== HDGFL3 – HDGF like 3, Equus caballus [A0A9L0SZZ2] ==

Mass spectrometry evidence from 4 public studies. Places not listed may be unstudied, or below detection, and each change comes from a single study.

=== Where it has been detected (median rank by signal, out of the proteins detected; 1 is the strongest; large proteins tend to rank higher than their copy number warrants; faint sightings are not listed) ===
superficial digital flexor tendon; rank 640 of 4600 (1 study)
common digital extensor tendon; rank 810 of 3800 (1 study)
articular cartilage; rank 780 of 3000 (1 study)
deep digital flexor tendon; rank 930 of 3900 (1 study)
endometrium; rank 720 of 2000 (1 study)
left atrium; rank 1500 of 3100 (1 study)
left ventricle; rank 1500 of 2700 (1 study)
right atrium; rank 1600 of 3000 (1 study)